Proteome changes in wild-type Saccharomyces cerevisiae after 4 h of tunicamycin (rows 1–214 of 1500)

Wild-type yeast growing in synthetic glucose medium were treated with 5 µg/ml tunicamycin for 4 h and compared with samples taken just before the drug was added. Tunicamycin inhibits the first step of N-linked glycosylation, causing unfolded proteins to accumulate in the ER. This activates the unfolded protein response, in which Ire1 splices HAC1 mRNA to produce the Hac1 transcription factor.

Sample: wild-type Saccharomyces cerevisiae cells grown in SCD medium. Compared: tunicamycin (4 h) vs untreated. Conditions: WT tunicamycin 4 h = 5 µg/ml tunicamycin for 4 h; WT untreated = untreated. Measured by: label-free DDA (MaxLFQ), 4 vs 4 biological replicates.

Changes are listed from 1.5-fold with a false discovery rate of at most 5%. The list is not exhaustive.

Of 3694 proteins compared, 777 were higher and 723 lower in “WT tunicamycin 4 h” than in “WT untreated”.

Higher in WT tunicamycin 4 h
gene_name,accession,name,fold_change,consistent_replicates
STF2,P16965,ATPase-stabilizing factor 15 kDa protein,130×,4/4
YHR138C,P38841,Uncharacterized protein YHR138C,94×,4/4
ADR1,P07248,Regulatory protein ADR1,71×,4/4
RTC3,P38804,Restriction of telomere capping protein 3,69×,4/4
HSP12,P22943,12 kDa heat shock protein,64×,4/4
CRG1,P38892,Probable S-adenosylmethionine-dependent methyltransferase CRG1,62×,4/4
GDH2,P33327,NAD-specific glutamate dehydrogenase,54×,4/4
PLB3,Q08108,Lysophospholipase 3,52×,4/4
OM45,P16547,Mitochondrial outer membrane protein OM45,48×,4/4
SSE2,P32590,Heat shock protein homolog SSE2,47×,4/4
THI20,Q08224,Hydroxymethylpyrimidine/phosphomethylpyrimidine kinase THI20,37×,4/4
YPS1,P32329,Aspartic proteinase 3,33×,4/4
VID30,P53076,GID complex subunit 1,31×,4/4
INO1,P11986,Inositol-3-phosphate synthase,31×,4/4
MRX9,Q07349,MIOREX complex component 9,30×,4/4
ECM38,Q05902,Glutathione hydrolase proenzyme,27×,4/4
PMC1,P38929,Calcium-transporting ATPase 2,25×,4/4
TDH1,P00360,Glyceraldehyde-3-phosphate dehydrogenase 1,23×,4/4
MSC1,Q03104,Meiotic sister chromatid recombination protein 1,22×,4/4
GAD1,Q04792,Glutamate decarboxylase,21×,4/4
YMR087W,Q04299,Probable ADP-ribose 1''-phosphate phosphatase YML087W,21×,4/4
CPR4,P25334,Peptidyl-prolyl cis-trans isomerase CPR4,20×,4/4
HSP42,Q12329,Heat shock protein 42,19×,4/4
SDS24,P38314,Protein SDS24,18×,4/4
DDR48,P18899,Stress protein DDR48,18×,4/4
YHR202W,P38887,Uncharacterized protein YHR202W,17×,4/4
SSA4,P22202,Heat shock protein SSA4,17×,4/4
CYB2,P00175,L-lactate dehydrogenase (cytochrome),16×,4/4
GPC1,P48236,Glycerophosphocholine acyltransferase 1,16×,4/4
AIM17,P23180,Probable oxidoreductase AIM17,15×,4/4
PGM2,P37012,Phosphoglucomutase 2,14×,4/4
JEM1,P40358,DnaJ-like chaperone JEM1,14×,4/4
ARO10,Q06408,Transaminated amino acid decarboxylase,14×,4/4
ECM4,P36156,Glutathione S-transferase omega-like 2,13×,4/4
GLK1,P17709,Glucokinase-1,12×,4/4
NNR2,P36059,ATP-dependent (S)-NAD(P)H-hydrate dehydratase,12×,4/4
CRH1,P53301,Congo red hypersensitive protein 1,12×,4/4
YOR385W,Q08909,Uncharacterized protein YOR385W,12×,4/4
PRB1,P09232,Cerevisin,12×,4/4
GYP7,P48365,GTPase-activating protein GYP7,12×,4/4
SCS3,P53012,Acyl-coenzyme A diphosphatase SCS3,11×,4/4
YIL108W,P40483,Putative zinc metalloproteinase YIL108W,11×,4/4
GDE1,Q02979,Glycerophosphocholine phosphodiesterase GDE1,11×,4/4
YDL124W,Q07551,NADPH-dependent alpha-keto amide reductase,11×,4/4
TDA1,Q03533,Serine/threonine-protein kinase TDA1,11×,4/4
YDR391C,Q04170,Uncharacterized protein YDR391C,10×,4/4
YHR097C,P38809,Uncharacterized protein YHR097C,9.8×,4/4
YLR352W,Q06479,F-box protein YLR352W,9.8×,4/4
PMT3,P47190,Dolichyl-phosphate-mannose--protein mannosyltransferase 3,9.5×,4/4
ERO1,Q03103,Endoplasmic oxidoreductin-1,9.4×,4/4
FYV10,P40492,GID complex subunit 9,9.2×,4/4
ECM21,P38167,Protein ECM21,9.2×,4/4
ORM2,Q06144,Protein ORM2,9.1×,4/4
PLB1,P39105,Lysophospholipase 1,9.1×,4/4
TPO4,Q12256,Polyamine transporter 4,9.1×,4/4
MCD4,P36051,GPI ethanolamine phosphate transferase 1,8.9×,4/4
SIL1,Q08199,Nucleotide exchange factor SIL1,8.8×,4/4
GID7,P25569,GID complex subunit 7,8.8×,4/4
YBR056W,P38081,Uncharacterized glycosyl hydrolase YBR056W,8.8×,4/4
PMT5,P52867,Dolichyl-phosphate-mannose--protein mannosyltransferase 5,8.6×,4/4

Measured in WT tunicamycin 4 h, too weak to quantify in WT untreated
gene,accession,description,replicates_detected
HSP26,P15992,Heat shock protein 26,4/4
AMS1,P22855,Alpha-mannosidase,4/4
YPS3,Q12303,Aspartic proteinase yapsin-3,4/4
YMR090W,Q04304,UPF0659 protein YMR090W,4/4
BNA2,P47125,"Indoleamine 2,3-dioxygenase",4/4
DCS2,Q12123,Inactive diphosphatase DCS2,4/4
TFS1,P14306,Carboxypeptidase Y inhibitor,4/4
TMA10,Q06177,Translation machinery-associated protein 10,4/4
YOR289W,Q12012,Uncharacterized protein YOR289W,4/4
NQM1,P53228,Transaldolase NQM1,4/4
ULI1,P43604,Unfolded protein response-inducible protein 1,4/4
THI12,P42883,4-amino-5-hydroxymethyl-2-methylpyrimidine phosphate synthase THI12,4/4
AGX1,P43567,Alanine--glyoxylate aminotransferase 1,4/4
FMP16,Q12497,"Protein FMP16, mitochondrial",4/4
YET2,Q04210,Endoplasmic reticulum transmembrane protein 2,4/4
YNR034W-A,Q3E841,Uncharacterized protein YNR034W-A,4/4
CTT1,P06115,Catalase T,4/4
YCL049C,P25577,Uncharacterized protein YCL049C,4/4
GDB1,Q06625,Glycogen debranching enzyme,4/4
YNR066C,P53752,Uncharacterized membrane glycoprotein YNR066C,4/4
YSP3,P25036,Subtilisin-like protease 3,4/4
RTS3,P53289,Protein phosphatase type 2A regulatory subunit RTS3,4/4
RTN2,Q12443,Reticulon-like protein 2,4/4
SUR1,P33300,Mannosyl phosphorylinositol ceramide synthase SUR1,4/4
SAF1,P38352,SCF-associated factor 1,4/4
MNN4,P36044,Mannosyltransferase regulator 4,4/4
IKS1,P47042,Probable serine/threonine-protein kinase IKS1,4/4
ATG4,P53867,Cysteine protease ATG4,4/4
YGR201C,P42936,Putative elongation factor 1 gamma homolog,4/4
SOL4,P53315,6-phosphogluconolactonase 4,4/4
RMR1,P53060,Reduced meiotic recombination protein 1,4/4
YPT53,P36019,GTP-binding protein YPT53,4/4
VPS70,P47161,Vacuolar protein sorting-associated protein 70,4/4
GPG1,P53130,Heterotrimeric G protein gamma subunit GPG1,4/4
VID28,P40547,GID complex subunit 5,4/4
GND2,P53319,"6-phosphogluconate dehydrogenase, decarboxylating 2",4/4
FMP40,Q08968,"Protein adenylyltransferase SelO, mitochondrial",4/4
TRE2,Q08693,Putative zinc metalloprotease TRE2,4/4
PHM7,Q12252,Phosphate metabolism protein 7,4/4
DIA3,P52290,Probable acid phosphatase DIA3,4/4
PRM5,P40476,Pheromone-regulated membrane protein 5,4/4
ARK1,P53974,Actin-regulating kinase 1,4/4
SNZ2/SNZ3,P53824,Probable pyridoxal 5'-phosphate synthase subunit SNZ2,4/4
UBP5,P39944,Ubiquitin carboxyl-terminal hydrolase 5,4/4
ATG1,P53104,Serine/threonine-protein kinase ATG1,4/4
NUR1,Q12066,Nuclear rim protein 1,4/4
SPS19,P32573,"Peroxisomal 2,4-dienoyl-CoA reductase SPS19 [(3E)-enoyl-CoA-producing]",4/4
DER1,P38307,Degradation in the endoplasmic reticulum protein 1,4/4
MOH1,P38191,Protein yippee-like MOH1,4/4
PIB1,Q06651,E3 ubiquitin-protein ligase PIB1,4/4
COS10,P52924,Protein COS10,4/4
EGH1,P40566,Ergosteryl-beta-glucosidase,4/4
PFK26,P40433,6-phosphofructo-2-kinase 1,4/4
YLR149C,Q99296,Uncharacterized protein YLR149C,4/4
SMF1,P38925,Manganese transporter SMF1,4/4
FUN19,P28003,SWIRM domain-containing protein FUN19,4/4
SRL3,P36167,Protein SRL3,4/4
LPP1,Q04396,Lipid phosphate phosphatase 1,4/4
ICT1,Q12385,1-acylglycerol-3-phosphate O-acyltransferase ICT1,4/4
DOG1,P38774,2-deoxyglucose-6-phosphate phosphatase 1,4/4

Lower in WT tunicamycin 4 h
gene,protein_id,description,fold_change,consistent_replicates
RPO41,P13433,"DNA-directed RNA polymerase, mitochondrial",30×,3/3
BUD20,Q08004,Bud site selection protein 20,29×,4/4
MYO1,P08964,Myosin-1,19×,2/2
FUI1,P38196,Uridine permease,17×,2/2
SDA1,P53313,Protein SDA1,17×,2/2
TSC10,P38342,3-ketodihydrosphingosine reductase TSC10,15×,4/4
SST2,P11972,Protein SST2,13×,4/4
REX4,Q08237,RNA exonuclease 4,11×,4/4
HXT7/HXT6,P39004,High-affinity hexose transporter HXT7,9.7×,2/2
CPA1,P07258,Carbamoyl phosphate synthase arginine-specific small chain,8.4×,4/4
YLR413W,Q06689,Cell membrane protein YLR413W,8.2×,4/4
NRP1,P32770,Putative RNA-binding protein involved in heterochromatin assembly,7.9×,4/4
ALB1,P47019,Ribosome biogenesis protein ALB1,7.3×,4/4
YRF1-6/YRF1-7/YRF1-3/…,P53819,Y' element ATP-dependent helicase protein 1 copy 6,6.7×,3/3
SLX9,P53251,Ribosome biogenesis protein SLX9,6.6×,2/2
ATO3,Q12359,Ammonia transport outward protein 3,6.2×,2/2
NOG2,P53742,Nucleolar GTP-binding protein 2,6.1×,4/4
ALT2,P52892,Inactive alanine aminotransferase,5.9×,4/4
PSY2,P40164,Serine/threonine-protein phosphatase 4 regulatory subunit 3,5.7×,3/3
NOP15,P53927,Ribosome biogenesis protein 15,5.7×,4/4
PNO1,Q99216,Pre-rRNA-processing protein PNO1,5.5×,4/4
YBL028C,P38202,UPF0642 protein YBL028C,5.4×,4/4
MRD1,Q06106,Multiple RNA-binding domain-containing protein 1,5.3×,4/4
DIP5,P53388,Dicarboxylic amino acid permease,5.1×,2/2
GAP1,P19145,General amino-acid permease GAP1,5.1×,4/4
TY2B-DR3,Q07791,Transposon Ty2-DR3 Gag-Pol polyprotein,4.9×,4/4
NCS2,P53923,Cytoplasmic tRNA 2-thiolation protein 2,4.8×,4/4
EFM2,P38347,Protein-lysine N-methyltransferase EFM2,4.7×,3/3
SAP185,P40856,SIT4-associating protein SAP185,4.7×,4/4
SKG6,P32900,Protein SKG6,4.7×,2/2
SET2,P46995,"Histone-lysine N-methyltransferase, H3 lysine-36 specific",4.6×,4/4
REI1,P38344,Cytoplasmic 60S subunit biogenesis factor REI1,4.6×,4/4
NOP4,P37838,Nucleolar protein 4,4.5×,4/4
TMA16,Q08687,Translation machinery-associated protein 16,4.5×,4/4
RNH202,Q05635,Ribonuclease H2 subunit B,4.4×,4/4
NBA1,Q08229,Protein NBA1,4.3×,4/4
UBP10,P53874,Ubiquitin carboxyl-terminal hydrolase 10,4.1×,4/4
ECM1,P39715,Shuttling pre-60S factor ECM1,4.1×,4/4
PXR1,P53335,Protein PXR1,4.1×,4/4
NST1,P53935,Stress response protein NST1,4.1×,3/3
MCM7,P38132,DNA replication licensing factor MCM7,4×,4/4
RLP7,P40693,Ribosome biogenesis protein RLP7,3.9×,4/4
HIP1,P06775,Histidine permease,3.9×,4/4
RMT2,Q03305,Protein arginine N-methyltransferase 2,3.9×,4/4
FKH1,P40466,Fork head protein homolog 1,3.9×,4/4
DUS1,P53759,tRNA-dihydrouridine(16/17) synthase [NAD(P)(+)],3.9×,4/4
RNR1,P21524,Ribonucleoside-diphosphate reductase large chain 1,3.8×,4/4
BUD22,Q04347,Bud site selection protein 22,3.8×,4/4
URK1,P27515,Uridine kinase,3.7×,4/4
MLC2,Q06580,Myosin light chain 2,3.7×,4/4
FRE1,P32791,Ferric/cupric reductase transmembrane component 1,3.7×,3/3
RPC53,P25441,DNA-directed RNA polymerase III subunit RPC4,3.7×,4/4
NSA2,P40078,Ribosome biogenesis protein NSA2,3.5×,4/4
RLP24,Q07915,Ribosome biogenesis protein RLP24,3.5×,4/4
TY1B-PR1,P0C2I9,Transposon Ty1-PR1 Gag-Pol polyprotein,3.5×,4/4
RIO1,Q12196,Serine/threonine-protein kinase RIO1,3.4×,4/4
TPO1,Q07824,Polyamine transporter 1,3.4×,4/4
EFM4,P40516,Protein-lysine N-methyltransferase EFM4,3.4×,3/3
MTO1,P53070,Mitochondrial translation optimization protein 1,3.3×,2/2

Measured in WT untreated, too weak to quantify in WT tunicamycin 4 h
gene,accession,protein_name,replicates_detected
SRP40,P32583,Suppressor protein SRP40,4/4
STE2,D6VTK4,Pheromone alpha factor receptor,4/4
TOD6,P34219,Transcriptional regulatory protein TOD6,4/4
TY1B-BL,Q12490,Transposon Ty1-BL Gag-Pol polyprotein,4/4
YDR222W,Q04925,SVF1-like protein YDR222W,4/4
GPM3,Q12326,Phosphoglycerate mutase 3,4/4
CTP1,P38152,Tricarboxylate transport protein,4/4
RNH203,Q12338,Ribonuclease H2 subunit C,4/4
TY1B-PL/TY1B-LR2,Q12414,Transposon Ty1-PL Gag-Pol polyprotein,4/4
PTR2,P32901,Peptide transporter PTR2,4/4
VHT1,P53241,Vitamin H transporter,4/4
YLR407W,Q06070,Uncharacterized protein YLR407W,4/4
STE5,P32917,Protein STE5,4/4
DAT1,P13483,Oligo(A)/oligo(T)-binding protein,4/4
IZH1,Q03419,ADIPOR-like receptor IZH1,4/4
OGG1,P53397,N-glycosylase/DNA lyase,4/4
PXL1,P36166,Paxillin-like protein 1,4/4
NAF1,P53919,H/ACA ribonucleoprotein complex non-core subunit NAF1,4/4
STE6,P12866,Alpha-factor-transporting ATPase,4/4
YML119W,Q03208,Uncharacterized protein YML119W,4/4
TAD3,Q9URQ3,tRNA-specific adenosine deaminase subunit TAD3,4/4
RRP36,Q12481,rRNA biogenesis protein RRP36,4/4
TY1B-H,O13535,Transposon Ty1-H Gag-Pol polyprotein,4/4
GFD2,P25370,Good for full DBP5 activity protein 2,4/4
YBR238C,P38330,"RNA-binding protein RMD9-like, mitochondrial",4/4
ATC1,Q04005,Protein ATC1/LIC4,4/4
WTM2,Q12206,Transcriptional modulator WTM2,4/4
KTI11,Q3E840,Diphthamide biosynthesis protein 3,4/4
SGF29,P25554,SAGA complex subunit SGF29,4/4
HOS2,P53096,Probable histone deacetylase HOS2,4/4
CLB2,P24869,G2/mitotic-specific cyclin-2,4/4
YER137C,P40083,Uncharacterized protein YEL137C,4/4
GDS1,P41913,Protein GDS1,4/4
AQR1,P53943,Probable transporter AQR1,4/4
ATF1,P40353,Alcohol O-acetyltransferase 1,4/4

Increases include UPR targets such as KAR2, ULI1 and INO1, heat shock and general stress proteins (HSP12, HSP26, HSP42, SSA4, DDR48), and several metabolic enzymes typical of stressed or stationary-phase cells (TDH1, GDH2, NQM1). Decreases include ribosome biogenesis factors (SDA1, NOG2, PNO1, ALB1, NOP15) and nutrient permeases (FUI1, GAP1, DIP5), consistent with reduced growth. The untreated samples were taken when the drug was added, so part of the difference may reflect 4 h of further culture.